# Gap junction protein (GJA1), Equus caballus

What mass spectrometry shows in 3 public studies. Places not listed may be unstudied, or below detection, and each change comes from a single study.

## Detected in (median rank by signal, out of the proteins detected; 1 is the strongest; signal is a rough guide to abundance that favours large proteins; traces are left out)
left ventricle: no. 1100 of 4500 (1 study)
right atrium: no. 1200 of 4800 (1 study)
right ventricle: no. 1400 of 4600 (1 study)
left atrium: no. 1700 of 4500 (1 study)
deep digital flexor tendon: no. 2100 of 3900 (1 study)
myofibroblasts: no. 2000 of 3200 (1 study)
superficial digital flexor tendon: no. 2700 of 4600 (1 study)

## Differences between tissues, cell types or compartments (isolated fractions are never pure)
deep digital flexor tendon vs common digital extensor tendon [Equus caballus]: 1.8-fold higher (n=19)